== LOC100818572 phosphoribosylformylglycinamidine synthase, Glycine max ==

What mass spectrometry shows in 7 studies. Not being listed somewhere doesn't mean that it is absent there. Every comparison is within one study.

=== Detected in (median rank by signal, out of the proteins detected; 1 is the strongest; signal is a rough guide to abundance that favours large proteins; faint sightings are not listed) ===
radicle — rank 980 of 3100 (1 study)
root — rank 1600 of 5500 (1 study)
leaf — rank 1100 of 1900 (3 studies, 830 to 1200)
seed — rank 2300 of 3500 (1 study)
alternative protein food — rank 2900 of 4300 (1 study)

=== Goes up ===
low phosphate vs high phosphate — first trifoliate leaves of soybean (Williams 82) seedlings grown hydroponically — 1.5-fold (n=3)